# Mus musculus Tmprss11e (Transmembrane protease serine 11E)

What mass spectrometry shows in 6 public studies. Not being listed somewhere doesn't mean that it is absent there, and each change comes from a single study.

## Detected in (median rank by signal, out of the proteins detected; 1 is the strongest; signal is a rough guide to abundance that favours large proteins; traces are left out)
  paw skin [#1000 of 6900 (2 studies, 880 to 1200)]

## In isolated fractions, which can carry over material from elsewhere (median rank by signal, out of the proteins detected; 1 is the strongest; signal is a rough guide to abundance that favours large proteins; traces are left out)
  4T1 cells, small extracellular vesicles [#150 of 3300 (2 studies, 130 to 160)]
  4T1 cells, microvesicles [#94 of 460 (1 study)]
  4T1 cells, extracellular vesicles [#290 of 1100 (1 study)]

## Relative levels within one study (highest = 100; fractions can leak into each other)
  paw skin 100
  fractions of 4T1 cells: motile vesicles 100, small extracellular vesicles 64, 2800 g pellet 18, large extracellular vesicles 17, down to blebbisomes 14

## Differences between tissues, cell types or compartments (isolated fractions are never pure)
  Mus musculus 4T1 cells | big EVs vs small EVs | 3.9x lower (n=3)
  extracellular vesicles from mouse 4T1 breast cancer cells | MoVes vs small EVs | 1.7x higher (n=3)
  extracellular vesicles from mouse 4T1 breast cancer cells | MoVes vs large EVs | 5.1x higher (n=3)

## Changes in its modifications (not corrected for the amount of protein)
  S184 and/or T185 and/or T188 phosphorylation (Q5S248): mouse NIH3T3 cell clones stably expressing human Erk1 | day 3 vs day 1 after plating, Erk1 R84H | 2.9x lower (n=3)